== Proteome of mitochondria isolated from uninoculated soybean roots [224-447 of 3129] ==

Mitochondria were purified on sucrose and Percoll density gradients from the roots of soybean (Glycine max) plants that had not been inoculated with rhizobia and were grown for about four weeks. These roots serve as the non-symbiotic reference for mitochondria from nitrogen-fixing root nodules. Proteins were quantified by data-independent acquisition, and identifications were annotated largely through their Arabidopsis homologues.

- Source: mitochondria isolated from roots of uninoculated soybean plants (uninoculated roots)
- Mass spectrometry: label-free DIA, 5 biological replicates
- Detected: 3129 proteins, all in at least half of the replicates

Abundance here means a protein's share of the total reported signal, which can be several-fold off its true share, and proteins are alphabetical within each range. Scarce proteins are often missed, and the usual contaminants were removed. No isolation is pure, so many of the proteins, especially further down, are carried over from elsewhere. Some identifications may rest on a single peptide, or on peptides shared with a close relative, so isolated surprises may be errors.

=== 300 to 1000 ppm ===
ABC transporter B family member 25, mitochondrial (ABCB25) from Arabidopsis thaliana; Auxin-induced in root cultures protein 12 (AIR12) from Arabidopsis thaliana; Fructose-bisphosphate aldolase, cytoplasmic isozyme (ALDC) from Cicer arietinum; ADP,ATP carrier protein, mitochondrial (ANT) from Solanum tuberosum; L-ascorbate peroxidase 3 (APX3) from Arabidopsis thaliana; Small ribosomal subunit protein mS78 (rPPR3a) (At1g55890) from Arabidopsis thaliana; NADH dehydrogenase [ubiquinone] 1 beta subcomplex subunit 10-B (At3g18410) from Arabidopsis thaliana; Uncharacterized protein At4g06744 (At4g06744) from Arabidopsis thaliana; Single-stranded DNA-binding protein, mitochondrial (At4g11060) from Arabidopsis thaliana; Lipoamide acyltransferase component of branched-chain alpha-keto acid dehydrogenase complex, mitochondrial (BCE2) from Arabidopsis thaliana; Biotin synthase, mitochondrial (BIO2) from Arabidopsis thaliana; Calmodulin (CAL1) from Medicago sativa; Catalase-1/2 (CAT1) from Glycine max; NADH--cytochrome b5 reductase 1 (CBR1) from Arabidopsis thaliana.
Chaperone protein ClpB4, mitochondrial (CLPB4) from Arabidopsis thaliana; Peptidyl-prolyl cis-trans isomerase CYP19-3 (CYP19-3) from Arabidopsis thaliana; Delta(24)-sterol reductase (DIM) from Pisum sativum; Elongation factor Ts, mitochondrial (EFTS) from Ricinus communis; 2-methylene-furan-3-one reductase (EO) from Solanum lycopersicum; FKBP12-interacting protein of 37 kDa (FIP37) from Arabidopsis thaliana; Probable aldehyde dehydrogenase (FIS1) from Linum usitatissimum; Fasciclin-like arabinogalactan protein 13 (FLA13) from Arabidopsis thaliana; Glyceraldehyde-3-phosphate dehydrogenase, cytosolic (GAPC) from Dianthus caryophyllus; Glyceraldehyde-3-phosphate dehydrogenase GAPCP1, chloroplastic (GAPCP1) from Arabidopsis thaliana; 14-3-3-like protein A (GF14A) from Glycine max; Glycolate oxidase 1 (GLO1) from Arabidopsis thaliana; Glucose-6-phosphate/phosphate translocator 1, chloroplastic (GPT1) from Arabidopsis thaliana; Glycine-rich domain-containing protein 2 (GRDP2) from Arabidopsis thaliana.
Glycine-rich protein 2 (GRP-2) from Nicotiana sylvestris; DNA gyrase subunit A, chloroplastic/mitochondrial (GYRA) from Nicotiana benthamiana; Heat shock protein 90-5, chloroplastic (HSP90-5) from Arabidopsis thaliana; Intermediate cleaving peptidase 55, mitochondrial (ICP55) from Arabidopsis thaliana; 2-oxoglutarate and iron-dependent oxygenase domain-containing protein ICU11 (ICU11) from Arabidopsis thaliana; 2-hydroxyisoflavanone synthase (IFS2) from Glycine max; 3-deoxy-manno-octulosonate cytidylyltransferase, mitochondrial (KDSB) from Arabidopsis thaliana; Lon protease homolog 1, mitochondrial (LON1) from Arabidopsis thaliana; Methylcrotonoyl-CoA carboxylase beta chain, mitochondrial (MCCB) from Arabidopsis thaliana; Folate synthesis bifunctional protein, mitochondrial (MitHPPK/DHPS) from Pisum sativum; External alternative NAD(P)H-ubiquinone oxidoreductase B1, mitochondrial (NDB1) from Solanum tuberosum; Cysteine desulfurase, mitochondrial (NIFS1) from Arabidopsis thaliana; UMP-CMP kinase (O24464) from Prunus armeniaca; Outer envelope pore protein 16-3, chloroplastic/mitochondrial (OEP163) from Arabidopsis thaliana.
Probable adenylate kinase 1, chloroplastic (Os03g0130400) from Oryza sativa; ATP synthase protein MI25 (P09003) from Nicotiana tabacum; Pyrophosphate-energized vacuolar membrane proton pump (P21616) from Vigna radiata; Serine hydroxymethyltransferase, mitochondrial (P34899) from Pisum sativum; Xyloglucan endotransglucosylase/hydrolase 2 (P35694) from Glycine max; Malate dehydrogenase, glyoxysomal (P37228) from Glycine max; Citrate synthase, glyoxysomal (P49299) from Cucurbita maxima; Transaldolase (P86071) from Capsicum annuum; Pleiotropic drug resistance protein 1 (PDR1) from Nicotiana tabacum; Peroxidase 22 (PER22) from Arabidopsis thaliana; PLAT domain-containing protein 2 (PLAT2) from Arabidopsis thaliana; Phospholipase D alpha 1 (PLD1) from Vigna unguiculata; Cationic peroxidase 2 (PNC2) from Arachis hypogaea; Polyribonucleotide nucleotidyltransferase 2, mitochondrial (PNP2) from Arabidopsis thaliana.
Pyruvate, phosphate dikinase, chloroplastic (PPD) from Mesembryanthemum crystallinum; Dihydroorotate dehydrogenase (quinone), mitochondrial (PYRD) from Arabidopsis thaliana; Nucleoside diphosphate kinase 1 (Q39839) from Glycine max; Primary amine oxidase (Q43077) from Pisum sativum; Cysteine synthase (Q43317) from Citrullus lanatus; Ras-related protein RABA5a (RABA5A) from Arabidopsis thaliana; Ras-related protein RABC2a (RABC2A) from Arabidopsis thaliana; Protein RETICULATA-RELATED 4, chloroplastic (RER4) from Arabidopsis thaliana; DEAD-box ATP-dependent RNA helicase 53, mitochondrial (RH53) from Arabidopsis thaliana; Large ribosomal subunit protein uL5 (RPL11) from Medicago sativa; Large ribosomal subunit protein eL22z (RPL22B) from Arabidopsis thaliana; Large ribosomal subunit protein eL28y (RPL28C) from Arabidopsis thaliana; Large ribosomal subunit protein uL18 (RPL5) from Cucumis sativus; Large ribosomal subunit protein uL6 (RPL9) from Pisum sativum.
Small ribosomal subunit protein uS15c (rps15) from Chlorokybus atmophyticus; Small ribosomal subunit protein uS9 (RPS16) from Gossypium hirsutum; Small ribosomal subunit protein eS4z (RPS4A) from Arabidopsis thaliana; Small ribosomal subunit protein uS5c (rps5) from Arabidopsis thaliana; Small ribosomal subunit protein eS6 (rps6) from Asparagus officinalis; Small ribosomal subunit protein uS9c (rps9) from Cyanidium caldarium; Small ribosomal subunit protein uS4y (RPS9C) from Arabidopsis thaliana; S-adenosylmethionine synthase (SAMS) from Medicago sativa; Sucrose synthase (SS) from Glycine max; 26S proteasome regulatory subunit 6A homolog (TBP1) from Solanum lycopersicum; UDP-glucuronic acid decarboxylase 2 (UXS2) from Arabidopsis thaliana.

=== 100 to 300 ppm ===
ABC transporter C family member 14 (ABCC14) from Arabidopsis thaliana; ABC transporter G family member 36 (ABCG36) from Arabidopsis thaliana; Actin-11 (ACT11) from Arabidopsis thaliana; Alanine--glyoxylate aminotransferase 2 homolog 1, mitochondrial (AGT2) from Arabidopsis thaliana; Probable aldo-keto reductase 1 (AKR1) from Glycine max; Aldehyde dehydrogenase family 3 member H1 (ALDH3H1) from Arabidopsis thaliana; Aluminum-activated malate transporter 4 (ALMT4) from Arabidopsis thaliana; Acid phosphatase 1 (APS1) from Solanum lycopersicum; NADH dehydrogenase [ubiquinone] 1 beta subcomplex subunit 3-B (At1g14450) from Arabidopsis thaliana; Putative methyltransferase At1g22800, mitochondrial (At1g22800) from Arabidopsis thaliana; Elongation factor 1-delta 1 (At1g30230) from Arabidopsis thaliana; Large ribosomal subunit protein mL101 (rPPR4) (At1g60770) from Arabidopsis thaliana; NADH dehydrogenase [ubiquinone] 1 beta subcomplex subunit 2 (At1g76200) from Arabidopsis thaliana; Pentatricopeptide repeat-containing protein At2g20710, mitochondrial (At2g20710) from Arabidopsis thaliana; Large ribosomal subunit protein mL102 (rPPR5) (At2g37230) from Arabidopsis thaliana; Pentatricopeptide repeat-containing protein At3g02490, mitochondrial (At3g02490) from Arabidopsis thaliana; Small ribosomal subunit protein mS80 (rPPR6) (At3g02650) from Arabidopsis thaliana; NADH dehydrogenase [ubiquinone] 1 alpha subcomplex subunit 6 (At3g12260) from Arabidopsis thaliana; Putative disease resistance protein At4g11170 (At4g11170) from Arabidopsis thaliana; Uncharacterized protein At4g13200, chloroplastic (At4g13200) from Arabidopsis thaliana; Probable enoyl-CoA hydratase 2, mitochondrial (At4g16800) from Arabidopsis thaliana; Dihydrolipoyllysine-residue succinyltransferase component of 2-oxoglutarate dehydrogenase complex 2, mitochondrial (At4g26910) from Arabidopsis thaliana; Small ribosomal subunit protein mS47 (At4g31810) from Arabidopsis thaliana; Chaperone protein dnaJ 13 (ATJ13) from Arabidopsis thaliana; ATP synthase subunit alpha, mitochondrial (ATPA) from Phaseolus vulgaris.
CASP-like protein 1D2 (C6SVQ5) from Glycine max; Catalase-4 (CAT4) from Glycine max; Cell division cycle protein 48 homolog (CDC48) from Glycine max; Cellulose synthase A catalytic subunit 2 [UDP-forming] (CESA2) from Arabidopsis thaliana; Clathrin heavy chain 1 (CHC1) from Arabidopsis thaliana; Prolycopene isomerase, chloroplastic (CRTISO) from Solanum lycopersicum; Peptidyl-prolyl cis-trans isomerase 1 (Cyp1) from Glycine max; Trans-cinnamate 4-monooxygenase (CYP73A11) from Glycine max; Putative protease Do-like 14 (DEGP14) from Arabidopsis thaliana; Protein DGS1, mitochondrial (DGS1) from Arabidopsis thaliana; Phospho-2-dehydro-3-deoxyheptonate aldolase 1, chloroplastic (DHAPS-1) from Nicotiana tabacum; D-lactate dehydrogenase [cytochrome], mitochondrial (DLD) from Arabidopsis thaliana; Alpha-dioxygenase 1 (DOX1) from Arabidopsis thaliana; Pentatricopeptide repeat-containing protein At3g49240, mitochondrial (EMB1796) from Arabidopsis thaliana; Fructose-bisphosphate aldolase 3, chloroplastic (FBA3) from Arabidopsis thaliana; ATPase family AAA domain-containing protein FIGL1 (FIGL1) from Arabidopsis thaliana; NAD(P)H dehydrogenase (quinone) FQR1 (FQR1) from Arabidopsis thaliana; Fructokinase-2 (FRK2) from Solanum lycopersicum; Chromatin assembly factor 1 subunit FSM (FSM) from Oryza sativa; ATP-dependent zinc metalloprotease FTSH 10, mitochondrial (FTSH10) from Arabidopsis thaliana; Jasmonoyl--L-amino acid synthetase GH3.5 (GH3.5) from Oryza sativa; Pentatricopeptide repeat-containing protein At1g10270 (GRP23) from Arabidopsis thaliana; Peroxidase 4 (GSVIVT00023967001) from Vitis vinifera; DNA gyrase subunit B, chloroplastic/mitochondrial (GYRB) from Nicotiana benthamiana; Hypersensitive-induced response protein 2 (HIR2) from Arabidopsis thaliana.
Heat shock cognate 70 kDa protein 2 (HSC-2) from Solanum lycopersicum; Stromal 70 kDa heat shock-related protein, chloroplastic (HSP70) from Pisum sativum; Endoplasmin homolog (HSP90) from Catharanthus roseus; Isovaleryl-CoA dehydrogenase, mitochondrial (IVD) from Solanum tuberosum; Probable voltage-gated potassium channel subunit beta (KAB1) from Arabidopsis thaliana; Leucine aminopeptidase 2, chloroplastic (LAP2) from Arabidopsis thaliana; Seed linoleate 9S-lipoxygenase (LOX1.4) from Glycine max; Probable leucine-rich repeat receptor-like serine/threonine-protein kinase At3g14840 (LRR-RLK) from Arabidopsis thaliana; Diaminopimelate decarboxylase 2, chloroplastic (LYSA2) from Arabidopsis thaliana; Monodehydroascorbate reductase, chloroplastic/mitochondrial (MDAR5) from Arabidopsis thaliana; Elongation factor G-2, mitochondrial (MEFG2) from Arabidopsis thaliana; Peroxisomal fatty acid beta-oxidation multifunctional protein MFP2 (MFP2) from Arabidopsis thaliana; Enoyl-[acyl-carrier-protein] reductase [NADH], chloroplastic (MOD1) from Arabidopsis thaliana; NADH-ubiquinone oxidoreductase chain 5 (ND5) from Oenothera berteroana; NifU-like protein 4, mitochondrial (NIFU4) from Arabidopsis thaliana; Aspartic proteinase (O04057) from Cucurbita pepo; Small ribosomal subunit protein uS2 (O22518) from Glycine max; Outer envelope pore protein 24, chloroplastic (OEP24) from Pisum sativum; Organelle RRM domain-containing protein 2, mitochondrial (ORRM2) from Arabidopsis thaliana; Probable histone H2A.3 (Os08g0427700) from Oryza sativa; Mitochondrial inner membrane protein OXA1 (OXA1) from Arabidopsis thaliana; RuBisCO large subunit-binding protein subunit alpha, chloroplastic (P08926) from Pisum sativum; RuBisCO large subunit-binding protein subunit beta, chloroplastic (P08927) from Pisum sativum; Alcohol dehydrogenase 1 (P12886) from Pisum sativum; Ras-related protein Rab7 (P31022) from Pisum sativum.
Chaperone protein ClpC, chloroplastic (P35100) from Pisum sativum; NAD-dependent malic enzyme 59 kDa isoform, mitochondrial (P37225) from Solanum tuberosum; Elongation factor 1-delta (P93447) from Spuriopimpinella brachycarpa; Calreticulin (P93508) from Ricinus communis; Patellin-2 (PATL2) from Arabidopsis thaliana; Proteasome subunit beta type-3-A (PBC1) from Arabidopsis thaliana; Protein disulfide-isomerase (PDI) from Medicago sativa; Peroxidase 3 (PER3) from Arabidopsis thaliana; Peroxidase 39 (PER39) from Arabidopsis thaliana; Peroxidase 72 (PER72) from Arabidopsis thaliana; Ketol-acid reductoisomerase, chloroplastic (PGAAIR) from Pisum sativum; Probable aquaporin PIP1-2 (PIP1-2) from Oryza sativa; Biotin carboxylase 1, chloroplastic (POPTRDRAFT_831870) from Populus trichocarpa; Small ribosomal subunit protein mS86 (rPPR1) (PPR336) from Arabidopsis thaliana; PRA1 family protein F3 (PRA1F3) from Arabidopsis thaliana; Presequence protease 2, chloroplastic/mitochondrial (PREP2) from Arabidopsis thaliana; Peroxiredoxin-2E, chloroplastic (PRXIIE) from Arabidopsis thaliana; PTI1-like tyrosine-protein kinase 3 (PTI13) from Arabidopsis thaliana; Glucan endo-1,3-beta-glucosidase (Q03773) from Glycine max; Calnexin homolog (Q39817) from Glycine max; Eukaryotic initiation factor 4A-14 (Q40467) from Nicotiana tabacum; Phosphoglycerate kinase, cytosolic (Q42962) from Nicotiana tabacum; Ras-related protein Rab7 (Q43463) from Glycine max; Transketolase, chloroplastic (Q43848) from Solanum tuberosum; Elongation factor 1-gamma (Q9FUM1) from Prunus avium.
Ras-related protein RABA2a (RABA2A) from Arabidopsis thaliana; Ras-related protein RABD2c (RABD2C) from Arabidopsis thaliana; DNA repair RAD52-like protein 1, mitochondrial (RAD52-1) from Arabidopsis thaliana; GTP-binding nuclear protein Ran-3 (RAN3) from Arabidopsis thaliana; Cysteine proteinase RD21A (RD21A) from Arabidopsis thaliana; Large ribosomal subunit protein uL1c (rpl1) from Porphyra purpurea; Large ribosomal subunit protein eL15z (RPL15A) from Arabidopsis thaliana; Large ribosomal subunit protein uL16m (RPL16) from Arabidopsis thaliana; Large ribosomal subunit protein bL17c (RPL17) from Spinacia oleracea; Large ribosomal subunit protein eL18y (RPL18B) from Arabidopsis thaliana; Large ribosomal subunit protein uL2m (RPL2) from Oryza sativa; Large ribosomal subunit protein uL24z (RPL26A) from Arabidopsis thaliana; Large ribosomal subunit protein eL34 (RPL34) from Pisum sativum; Large ribosomal subunit protein uL29 (RPL35) from Euphorbia esula; Large ribosomal subunit protein uL3m (RPL3B) from Arabidopsis thaliana; Large ribosomal subunit protein uL4 (RPL4) from Prunus armeniaca; Large ribosomal subunit protein eL6z (RPL6A) from Arabidopsis thaliana; Large ribosomal subunit protein bL9c (rpl9) from Pyropia yezoensis; Dolichyl-diphosphooligosaccharide--protein glycosyltransferase subunit 2 (RPN2) from Arabidopsis thaliana; Small ribosomal subunit protein bS1m (RPS1) from Marchantia polymorpha; Small ribosomal subunit protein uS12m (RPS12) from Panax ginseng; Small ribosomal subunit protein uS8my (RPS15AE) from Arabidopsis thaliana; Small ribosomal subunit protein bS18c (rps18) from Chlorella vulgaris; Small ribosomal subunit protein uS19m (RPS19) from Petunia hybrida; Small ribosomal subunit protein eS25y (RPS25B) from Arabidopsis thaliana.
Small ribosomal subunit protein uS5w (RPS2D) from Arabidopsis thaliana; Small ribosomal subunit protein eS30z/eS30y/eS30x (RPS30A) from Arabidopsis thaliana; Small ribosomal subunit protein eS7 (RPS7) from Avicennia marina; Ribosome-recycling factor, chloroplastic (RRF) from Spinacia oleracea; Serine acetyltransferase 3, mitochondrial (SAT3) from Arabidopsis thaliana; Receptor-like serine/threonine-protein kinase SD1-7 (SD17) from Arabidopsis thaliana; Succinate dehydrogenase assembly factor 2, mitochondrial (SDHAF2) from Arabidopsis thaliana; Spermidine hydroxycinnamoyl transferase (SHT) from Arabidopsis thaliana; Sulfite reductase [ferredoxin], chloroplastic (SIR) from Pisum sativum; Monocopper oxidase-like protein SKU5 (SKU5) from Arabidopsis thaliana; Mitochondrial import inner membrane translocase subunit TIM10 (TIM10) from Arabidopsis thaliana; Mitochondrial import inner membrane translocase subunit TIM17-2 (TIM17-2) from Arabidopsis thaliana; Probable mitochondrial import inner membrane translocase subunit TIM21 (TIM21) from Arabidopsis thaliana; Mitochondrial import inner membrane translocase subunit TIM44-2 (TIM44-2) from Arabidopsis thaliana; Mitochondrial import inner membrane translocase subunit TIM50 (TIM50) from Arabidopsis thaliana; Protein TOC75-3, chloroplastic (TOC75-3) from Arabidopsis thaliana; UTP--glucose-1-phosphate uridylyltransferase (UGP) from Astragalus penduliflorus; Small ribosomal subunit protein uS3m (YRPS3) from Petunia hybrida.